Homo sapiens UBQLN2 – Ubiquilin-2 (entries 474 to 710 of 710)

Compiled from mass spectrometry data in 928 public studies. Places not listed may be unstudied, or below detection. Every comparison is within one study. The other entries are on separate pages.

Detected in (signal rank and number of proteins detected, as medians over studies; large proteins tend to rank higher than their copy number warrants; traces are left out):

* umbilical vein endothelial cells | no. 3200 of 5900 (2 studies, 2800 to 3600)
* H9 embryonic stem cells | no. 2800 of 4600 (1 study)
* BT-20 cells | no. 3200 of 6000 (2 studies, 1900 to 4500)
* SIG-M5 cells | no. 3200 of 5800 (1 study)
* 1321N1 cells | no. 4300 of 11000 (1 study)
* patient-derived tumoroids | no. 3400 of 6600 (1 study)
* astrocytes (Homo sapiens with Severe acute respiratory syndrome coronavirus 2) | no. 3100 of 5600 (1 study)
* Ewing sarcoma xenograft tumors (Homo sapiens with Mus musculus) | no. 3100 of 5600 (1 study)
* HSMM-C3 cells | no. 2700 of 4100 (1 study)
* SK-N-SH cells (Homo sapiens with Severe acute respiratory syndrome coronavirus 2) | no. 2800 of 4600 (1 study)
* HPNE cells | no. 2900 of 4900 (1 study)
* JeKo-1 cells | no. 3100 of 5500 (1 study)
* HCCLM3 cells | no. 3200 of 5800 (1 study)
* TEX cells | no. 3500 of 6800 (1 study)
* gastric cancer cell lines | no. 3700 of 7500 (1 study)
* CA1 region of hippocampus | no. 3100 of 5300 (1 study)
* hepatocytes | no. 2800 of 4500 (1 study)
* N/TERT keratinocytes | no. 2900 of 4700 (1 study)
* SKOV3-IP1 cells | no. 3400 of 6300 (1 study)
* peripheral blood leukemia cells | no. 3200 of 5600 (3 studies, 3100 to 3700)
* bladder cancer cell lines | no. 3000 of 4900 (1 study)
* WM239A cells | no. 3600 of 7200 (1 study)
* HUVEC-CS cells | no. 3300 of 5900 (1 study)
* AML cells | no. 3100 of 5400 (2 studies, 3000 to 3200)
* KMS-34 cells | no. 2900 of 4700 (1 study)
* MM6 cells | no. 3300 of 5900 (1 study)
* pericytes (Homo sapiens with Human immunodeficiency virus 1 with Severe acute respiratory syndrome coronavirus 2) | no. 3500 of 6500 (1 study)
* KG-1a cells | no. 3300 of 6000 (1 study)
* Huh7 cells (Homo sapiens with MERS coronavirus) | no. 3600 of 6900 (1 study)
* lung tumor | no. 3000 of 4700 (3 studies, 2100 to 4900)
* naive pluripotent stem cells | no. 2800 of 4300 (1 study)
* pericytes (Homo sapiens with Severe acute respiratory syndrome coronavirus 2) | no. 3500 of 6500 (1 study)
* pancreatic stroma | no. 3200 of 5300 (1 study)
* mammary epithelial and breast cancer cell lines | no. 2900 of 4300 (1 study)
* SET-2 cells | no. 3400 of 5900 (1 study)
* OV81.2 cells | no. 3700 of 7200 (1 study)
* OVCAR-8 cells | no. 3500 of 6300 (2 studies, 2900 to 4100)
* HCC1937 cells | no. 2800 of 4100 (1 study)
* cholangiocytes | no. 3800 of 7500 (1 study)
* liver | no. 3200 of 5300 (7 studies, 1000 to 4000)
* colorectal adenoma | no. 3500 of 6300 (2 studies, 2700 to 4300)
* DKFZ-BT66 cells | no. 3400 of 5700 (1 study)
* SK-MEL-239 cells | no. 3000 of 4700 (1 study)
* IGROV1 cells | no. 3200 of 5200 (1 study)
* astrocytes (Homo sapiens with Human immunodeficiency virus 1 with Severe acute respiratory syndrome coronavirus 2) | no. 3300 of 5600 (1 study)
* MUTZ-3 cells | no. 2900 of 4200 (1 study)
* OCI-AML3 cells | no. 2900 of 4300 (1 study)
* ARPE-19 cells | no. 3600 of 6600 (2 studies, 2700 to 4600)
* transplanted colon organoids | no. 3700 of 6700 (1 study)
* Huh7 cells (Homo sapiens with Severe acute respiratory syndrome coronavirus 2) | no. 3900 of 7600 (1 study)
* proximal tubular epithelial cells | no. 3600 of 6400 (1 study)
* renal proximal tubular epithelial cells | no. 3600 of 6400 (1 study)
* iPSC-derived macrophages | no. 3800 of 7200 (2 studies, 3300 to 4400)
* exocrine pancreas parenchyma | no. 3500 of 5900 (1 study)
* KG-1 cells | no. 3500 of 6000 (1 study)
* skull | no. 3200 of 5100 (1 study)
* pancreatic tumor | no. 4100 of 8200 (2 studies, 3200 to 5100)
* aortic endothelial cells | no. 4200 of 8600 (1 study)
* lung endothelial cells | no. 4200 of 8500 (1 study)
* Hep3B2.1-7 cells | no. 3700 of 6600 (1 study)
* 1BR3-hTERT cells | no. 3900 of 7400 (1 study)
* Merkel cell carcinoma xenograft tumor (Homo sapiens with Mus musculus) | no. 4700 of 11000 (1 study)
* granulosa cells | no. 3300 of 5200 (2 studies, 2800 to 3800)
* liver metastasis | no. 3800 of 7000 (1 study)
* CD4+CCR6+ T cells | no. 3200 of 5000 (1 study)
* renal proximal tubular epithelial cells (Homo sapiens with BK polyomavirus) | no. 3700 of 6400 (1 study)
* RS4;11 cells | no. 3500 of 5800 (1 study)
* OVSAHO cells | no. 3300 of 5000 (1 study)
* liver endothelial cells | no. 4300 of 8400 (1 study)
* NALM-6 cells | no. 4200 of 8100 (1 study)
* 293T cells (Homo sapiens with Severe acute respiratory syndrome coronavirus 2) | no. 4100 of 7600 (1 study)
* A549-hACE2 cells | no. 3900 of 6700 (1 study)
* A549 cells (Homo sapiens with Human adenovirus C serotype 5) | no. 3500 of 5600 (1 study)
* ME-1 cells | no. 3600 of 5800 (1 study)
* SU.86.86 cells | no. 4200 of 7900 (1 study)
* brain endothelial cells | no. 4400 of 8500 (1 study)
* blood outgrowth endothelial cells | no. 4300 of 8300 (1 study)
* HaCaT cells (Homo sapiens with Human alphaherpesvirus 1) | no. 3900 of 6600 (1 study)
* A549-hACE2 cells (Homo sapiens with Severe acute respiratory syndrome coronavirus 2) | no. 3900 of 6700 (1 study)
* kidney endothelial cells | no. 4400 of 8500 (1 study)
* SKM-1 cells | no. 3700 of 6000 (1 study)
* MEG-01 cells | no. 4100 of 7300 (2 studies, 3300 to 4900)
* cardiac endothelial cells | no. 4400 of 8400 (1 study)
* foreskin fibroblasts | no. 3700 of 6000 (2 studies, 1900 to 5600)
* HEL92.1.7 cells | no. 3700 of 5800 (1 study)
* cervical squamous cell carcinoma cells | no. 3900 of 6300 (1 study)
* pericytes | no. 4000 of 6500 (1 study)
* CD34+ hematopoietic stem/progenitor cells | no. 4100 of 7000 (1 study)
* AML blasts | no. 3500 of 5000 (1 study)
* iPSC-derived retinal pigment epithelium | no. 4300 of 7600 (1 study)
* cancer-associated fibroblasts | no. 4100 of 6700 (2 studies, 3700 to 4500)
* prefrontal cortex | no. 4700 of 8500 (1 study)
* peripheral blood AML blasts | no. 3800 of 5500 (1 study)
* colon goblet cells | no. 4200 of 6800 (1 study)
* ovarian clear cell carcinoma cells | no. 4000 of 6100 (1 study)
* hESC-derived organoids | no. 4400 of 7200 (1 study)
* monocyte-derived macrophages | no. 3900 of 5800 (5 studies, 1400 to 4100)
* PEO1 cells | no. 4100 of 6300 (1 study)
* HFFF-TERT fibroblasts (Homo sapiens with human cytomegalovirus) | no. 4500 of 7300 (1 study)
* UT-7 cells | no. 4000 of 5900 (1 study)
* NCI-H1568 cells | no. 4400 of 7200 (1 study)
* iPSC-derived neurons | no. 4400 of 6900 (3 studies, 680 to 4500)
* OV231 cells | no. 4500 of 7200 (1 study)
* RC-K8 cells | no. 4700 of 7800 (1 study)
* luminal progenitor cells | no. 4100 of 5800 (1 study)
* GP2d cells | no. 4500 of 6700 (1 study)
* kidney tubular epithelial cells | no. 5300 of 9200 (1 study)
* exocrine pancreas | no. 4700 of 6700 (1 study)
* A-498 cells | no. 5100 of 7400 (1 study)
* colon organoids | no. 5200 of 7500 (1 study)
* SK-MEL-28 cells | no. 6600 of 11000 (1 study)
* embryoid bodies | no. 6400 of 9500 (1 study)

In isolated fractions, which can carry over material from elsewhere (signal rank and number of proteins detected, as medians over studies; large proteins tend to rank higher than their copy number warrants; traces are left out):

* hippocampus, extracellular vesicles | no. 89 of 870 (1 study)
* caudate nucleus, extracellular vesicles | no. 97 of 840 (1 study)
* iPSC-derived motor neurons, synaptosomes | no. 320 of 3300 (1 study)
* prefrontal cortex, extracellular vesicles | no. 180 of 820 (1 study)
* fetal cortex cerebroids, soluble ECM fraction | no. 370 of 2800 (1 study)
* HEK293T cells, REEP5-positive ER membrane vesicles | no. 510 of 3700 (1 study)
* MIA PaCa-2 cells, soluble fraction | no. 420 of 2000 (1 study)
* fibroblasts, cytosol | no. 760 of 6100 (1 study)
* fibroblasts, cytosol (Homo sapiens with Murine respirovirus) | no. 820 of 5900 (1 study)
* HEK293F cells, cytoplasm | no. 910 of 5700 (1 study)
* SH-SY5Y cells, extracellular neuromelanin-like granules | no. 520 of 1900 (1 study)
* neuroblastoma xenograft, plasma membrane | no. 960 of 4500 (1 study)
* HEK293T cells, microsomes | no. 1200 of 6400 (1 study)
* MDA-MB-231 cells, cytosol | no. 1100 of 4200 (1 study)
* HEK293 cells, cytosol | no. 1000 of 3500 (1 study)
* SW480 cells, culture medium | no. 1400 of 5100 (1 study)
* IMR-90 cells, soluble fraction | no. 1700 of 7100 (1 study)
* foreskin fibroblasts, cytoplasm | no. 1700 of 5900 (1 study)

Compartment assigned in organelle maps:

* cytosol | U2OS cells, SGBS adipocytes, THP-1 cells, iPSC-CMs, A549 cells
* cytosol, including cytoskeleton | HCC827 cells, NCI-H322 cells

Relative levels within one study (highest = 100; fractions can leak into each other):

* HCC1187 cells 100, HCC70 cells 83, LCC2 cells 81, HCC1954 cells 77, down to SK-BR-3 cells 53
* liver sinusoidal endothelial cells 100, hepatic stellate cells 47, Kupffer cells 19
* EOL-1 cells 100, ML-2 cells 46, SD-1 cells 45, Kasumi-1 cells 40, down to THP-1 cells 15
* SH-4 cells 100, RPMI-7951 cells 94, SK-MEL-1 cells 83, G-361 cells 72, down to SK-MEL-3 cells 20
* COR-L24 cells 100, KYSE-270 cells 60, TT cells 32, SU.86.86 cells 21
* HLE cells 100, SNU-387 cells 83, HLF cells 62, PH5CH hepatocytes 53, down to Hep3B cells 18
* NCI-H1975 cells 100, BLM cells 94, LPS141 cells 79, A431 cells 56, down to SK-MEL-2 cells 39
* MIA PaCa-2 cells 100, Panc 10.05 cells 52, HPAC cells 30, SW1990 cells 29, down to AsPC-1 cells 6
* HLE cells 100, SNU-387 cells 81, HLF cells 61, PH5CH cells 53, down to Hep3B cells 18
* fractions of neural stem cells: cytosol 100, whole 86, nucleus 28
* fractions of HEK293T cells: REEP5-positive ER membrane vesicles 100, microsomes 42, whole 41

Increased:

* NS1 G184R vs NS1 G184 virus (F103/M106 background) — human A549 cells — 1.7x (n=6)
* doxycycline-induced EWSR1-FLI1 knockdown vs untreated — human A673 Ewing sarcoma cells with doxycycline-inducible EWSR1-FLI1 shRNA — 1.6x (n=3)
* 50 µM morphine (24 h) vs untreated — extracellular vesicles released by primary human brain microvascular endothelial cells grown in culture — 2.7x (n=3)
* SARS-CoV-2 infection (24 h) vs mock — human Calu-3 cells — 1.4x (n=3)
* neurons vs neural progenitor cells — cortical neurons differentiated from human induced pluripotent stem cells vs neural progenitor cells differentiated from human induced pluripotent stem cells — 1.6x (n=6)
* cortical organoids (IDMA medium) vs undifferentiated iPSCs — 10-week cortical organoids differentiated from human induced pluripotent stem cells vs human induced pluripotent stem cells (UCLiOO017-A-1 line) — 1.5x (n=3)
* HNF4A DNA-binding domain deletion vs wild type, at day 16 — immature hepatocytes (day 16 of differentiation) derived from human embryonic stem cells — 1.9x (n=4)
* PSTK knockout vs wild type — human HT-1080 cells — 1.7x (n=5)
* day 7 vs day 0 of differentiation — human imBMEP-A immortalized bone marrow erythroid progenitor cells — 2.8x (n=8)
* day 10 vs day 0 of neuronal differentiation — H9 human embryonic stem cells differentiating into induced neurons by NGN2 induction — 1.4x (n=2)
* 9 days of differentiation vs undifferentiated iPSCs — human iPSC-derived NGN2-induced glial-free excitatory neurons (igNeurons) differentiated from iPSCs — 2.8x (n=3)
* day 40 neurons vs undifferentiated iPSCs — human iPSC-derived NGN2-induced glial-free excitatory neurons (igNeurons) differentiated from iPSCs — 3.6x (n=3)
* day 7 of neuronal induction vs undifferentiated iPSCs — human iPSC-derived cells carrying doxycycline-inducible NGN2, cultured feeder-free — 1.6x (n=3)
* day 14 of neuronal induction vs undifferentiated iPSCs — human iPSC-derived cells carrying doxycycline-inducible NGN2, cultured feeder-free — 1.7x (n=3)
* day 60 vs day 5 of maturation, cTnC D65A mutant — human iPSC-derived cardiomyocytes — 2.1x (n=3)
* day 7 of neuronal differentiation vs undifferentiated iPSCs — human KOLF2.1J iPSCs differentiated into neurons in culture — 1.8x (n=5)
* day 10 of neuronal differentiation vs undifferentiated iPSCs — human KOLF2.1J iPSCs differentiated into neurons in culture — 3x (n=5)
* day 14 of neuronal differentiation vs undifferentiated iPSCs — human KOLF2.1J iPSCs differentiated into neurons in culture — 2.5x (n=5)
* day 21 of neuronal differentiation vs undifferentiated iPSCs — human KOLF2.1J iPSCs differentiated into neurons in culture — 2x (n=5)
* HSV-1 (MOI 0.1, 5 days) vs mock infection — human iPSC-derived (KOLF2.1J) neurons differentiated for 21 days — 1.6x (n=3)
* HSV-1 (MOI 1, 5 days) vs mock infection — human iPSC-derived (KOLF2.1J) neurons differentiated for 21 days — 1.8x (n=3)
* chronic BRAF-inhibitor resistant vs parental, both DMSO-treated — human K029A melanoma cells — 1.4x (n=3)
* ATP6V1E1 knockdown vs non-targeting control — lysosomes isolated by Lyso-IP from human K562 CRISPRi cells (total lysosomal extract) — 1.8x (n=3)
* day 34 vs day 22 of differentiation — kidney organoids differentiated from human induced pluripotent stem cells — 1.5x (n=3)
* hepatocellular carcinoma tumor vs adjacent non-tumor tissue — liver tissue from patients with hepatocellular carcinoma — 1.9x (n=124)
* day 15 of differentiation vs day 0, wild type — human LUHMES cells differentiated towards neurons in culture — 2.1x (n=3)
* TGF-β1 (10 days) vs untreated — human MCF10A cells — 1.5x (n=2)
* palbociclib (7 days) vs DMSO — serum-free culture medium of human MDA-MB-231 breast cancer cells — 1.3x (n=3)
* formalin-fixed paraffin-embedded vs fresh frozen preservation — WHO grade I meningioma tumour tissue from patients — 1.7x (n=8)
* M1 polarization (LPS + IFN-gamma) vs M2 polarization (IL-4 + IL-13) — in vitro polarized macrophages derived from blood monocytes of healthy donors — 2.1x (n=3)
* day 21 neural stem cells vs day 0 iPSCs — 3D neural stem cell spheroids derived from human SBAD2 iPSCs by neural induction vs human SBAD2 induced pluripotent stem cells — 1.5x (n=5)
* pancreatic ductal adenocarcinoma vs normal — formalin-fixed paraffin-embedded pancreas tissue from people — 2x (n=9)
* 10 µM TBBPS vs DMSO (8 days) — in vitro differentiated human SGBS adipocytes — 1.9x (n=4)
* synovial sarcoma vs undifferentiated pleomorphic sarcoma — formalin-fixed paraffin-embedded soft tissue sarcoma tumours from patients — 1.6x (n=8)
* LPS + IFNγ (48 h) vs PBS control — PMA-differentiated human THP-1 macrophages — 7.8x (n=4)
* temozolomide for 6 days vs untreated — human U251 glioblastoma cells under continuous temozolomide treatment — 1.5x (n=5)

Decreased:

* actinomycin D + nutlin-3a vs untreated — human A549 lung carcinoma cells (lysate) — 1.5x (n=3)
* HIV-1 and SARS-CoV-2 co-infection vs mock — primary human brain astrocytes cultured from healthy cortical tissue — 1.3x (n=3)
* adipogenic differentiation (14 days) vs undifferentiated — human bone marrow-derived mesenchymal stromal cells expanded in culture — 2.6x (n=5)
* 30 days of differentiation vs undifferentiated stem cells — human neocortex-derived neuroepithelial stem cell cultures — 1.7x (n=3)
* 60 days of differentiation vs undifferentiated stem cells — human neocortex-derived neuroepithelial stem cell cultures — 2x (n=3)
* 90 days of differentiation vs undifferentiated stem cells — human neocortex-derived neuroepithelial stem cell cultures — 1.5x (n=3)
* 120 days of differentiation vs undifferentiated stem cells — human neocortex-derived neuroepithelial stem cell cultures — 1.9x (n=2)
* Barrett's esophagus vs normal esophagus — esophageal biopsies from humans — 2.7x (n=5)
* NDUFB10 knockout vs wild type — human HEK293T cells — 1.7x (n=3)
* MG132 vs DMSO in complete medium — human HEK293T cells — 1.7x (n=4)
* MG132 vs DMSO in cysteine-free medium — human HEK293T cells — 2x (n=4)
* day 20 of HC3X differentiation vs day 0 undifferentiated — human induced pluripotent stem cells undergoing hepatogenic differentiation — 3.1x (n=4)
* simvastatin (25 µM, 48 h) vs vehicle control — human HepG2 cells — quantified only in control (n=3, technical repeats)
* iPSC 201B7 vs parental dermal fibroblasts — human induced pluripotent stem cells 201B7 vs human dermal fibroblasts HDF1388 in culture — 1.6x (n=3)
* aneurysm tissue without thrombus vs control aorta — infrarenal abdominal aorta tissue from human adults — 2.5x (n=5)
* day 7 of differentiation vs day 0 iPSCs — human Ff-I01 iPSCs differentiated into hepatocyte-like cells in 2D culture — 1.4x (n=3)
* day 9 of differentiation vs day 0 iPSCs — human Ff-I01 iPSCs differentiated into hepatocyte-like cells in 2D culture — 1.5x (n=3)
* day 11 of differentiation vs day 0 iPSCs — human Ff-I01 iPSCs differentiated into hepatocyte-like cells in 2D culture — 1.4x (n=3)
* day 13 of differentiation vs day 0 iPSCs — human Ff-I01 iPSCs differentiated into hepatocyte-like cells in 2D culture — 1.4x (n=3); this study has 2 more such comparisons
* basal-out suspension culture vs Matrigel culture, both in differentiation medium for 6 days — human jejunal enteroids derived from adult stem cells — 2.7x (n=4)
* apical-out suspension culture vs Matrigel culture, both in differentiation medium for 6 days — human jejunal enteroids derived from adult stem cells — 2.1x (n=4)
* co-culture with MDA-MB-231 cells (24 h, Transwell) vs culture alone — human MCF7 breast cancer cells — 1.4x (n=3)
* 3T3-L1A-derived extracellular vesicles (2 µg/ml, 48 h) vs untreated — human MCF-7 breast cancer cells — 2.8x (n=9)
* Plasmax vs DMEM culture medium — human MDA-MB-231BR breast cancer cells — quantified only in DMEM (n=3)
* M2c (M-CSF, then IL-10) vs M1 (GM-CSF, then LPS and IFN-γ) — primary human monocyte-derived macrophages differentiated in vitro from blood CD14+ monocytes — 5x (n=4)
* 500 nM brequinar (7 days) vs DMSO — human PaTu-8902 pancreatic cancer cells — 1.4x (n=3)
* long-term zinc treatment vs untreated — human PC-3 prostate cancer cells — 1.7x (n=3)
* retinoic acid (7 days) vs vehicle — human SH-SY5Y neuroblastoma cells — 1.8x (n=3)
* oxaliplatin vs untreated, both with OGT knockdown — human SW620 colorectal cancer cells — quantified only in siOGT (n=3)
* chronic vs acute stimulation at day 8 — in vitro stimulated primary human T cells — 2.7x (n=3)
* GPX1 shRNA knockdown vs non-targeting control shRNA — human T-5H-FC#1 myxoid liposarcoma model cells transduced with lentiviral shRNA, grown as adherent monolayer cultures — 2.1x (n=3)
* Semliki Forest virus infection vs mock — human THP-1 cells — 3.8x (n=4)

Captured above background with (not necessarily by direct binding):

* p62 pull-down vs IgG control, untreated cells — anti-p62 immunoprecipitates from human A549 cells vs IgG control immunoprecipitates from human A549 cells — 3.3x (n=4)
* TurboID-KCNK3 pull-down vs YFP or empty-vector control — streptavidin pull-downs of biotinylated proteins from human cells expressing TurboID constructs — quantified only in TurboID-KCNK3 (n=4)
* APEX-KCNK3 pull-down vs YFP or empty-vector control — streptavidin pull-downs of biotinylated proteins from human cells expressing APEX constructs — quantified only in APEX-KCNK3 (n=3)
* BirA*Flag-tLT330 pull-down vs BirA*Flag alone — streptavidin pull-downs from human HEK293 cells — 5.1x (n=3)
* GlcNAz labeling vs no GlcNAz — GlcNAz click-chemistry pull-downs from human HEK293T cells — 9.7x (n=3)
* ubiquitin pull-down vs empty beads — Strep-Tactin pull-downs from human HEK293T cell lysate — 2.9x (n=3)
* APEX2-HspB2 with equimolar HspB3 vs APEX2-NLS control — streptavidin pull-downs of biotinylated proteins from human HEK293T cells — 2.5x (n=2)
* GPER1-APEX2 proximity labelling vs APEX2-NES control — streptavidin pull-downs of biotinylated proteins from human HEK293T cells transiently expressing APEX2 fusion proteins — 4.3x (n=3)
* GPER1-APEX2 with estradiol vs APEX2-NES control — streptavidin pull-downs of biotinylated proteins from human HEK293T cells transiently expressing APEX2 fusion proteins — 4.5x (n=3)
* APEX-p62 pull-down vs APEX alone — APEX proximity-labelling pull-downs from human HEK293T cells — 4.2x (n=5)

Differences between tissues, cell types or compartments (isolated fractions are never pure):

* nucleus vs cytosol, resting cells — Homo sapiens CD4+ T cells — 4.5x lower (n=3)
* membrane/organelle fraction vs cytosol, resting cells — Homo sapiens CD4+ T cells — 2.7x lower (n=3)
* CD8+ T cells vs B cells — Homo sapiens — 1.8x higher (n=4)
* isolated cerebral vessels vs bulk cortical tissue — cortical brain tissue of healthy adult humans — 1.9x lower (n=4)
* nuclear vs cytoplasmic fraction, mock-infected — Homo sapiens foreskin fibroblasts — 4.5x lower (n=3)
* nuclear fraction vs cytoplasmic fraction — Homo sapiens HEK293F cells — 2.9x lower (n=4)
* HepG2 cells vs PH5CH hepatocytes — Homo sapiens — 2x lower (n=3)
* Huh-7 Lunet hepatoma cells vs HEK293 cells — Homo sapiens — 1.6x lower (n=4)
* neurites vs somata, wild-type ZNF804A — Homo sapiens iPSC-derived cortical neurons — 3.1x higher (n=5)
* nucleus vs whole cell input — human neural stem cells — 3x lower (n=4)
* nucleus vs cytosol — human neural stem cells — 3.6x lower (n=4)
* islets vs exocrine tissue, non-pregnant — Homo sapiens — 2.1x higher (n=6)
* PC3 vs 22RV1 cells, both vehicle controls in full medium — Homo sapiens — 2.8x lower (n=2)
* subacromial bursa vs supraspinatus tendon — Homo sapiens — 2.1x lower (n=7)

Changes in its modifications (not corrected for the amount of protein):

* K58 acetylation (Q9UHD9): HDAC3 knockout with catalytically inactive HDAC3 vs wild type — human HAP1 cells — 2.4x lower (n=3)
* K79 ubiquitination (GlyGly-Lys) (Q9UHD9): SARS-CoV-2 infection (24 h) vs mock — human A549-ACE2 cells — 2.8x lower (n=4)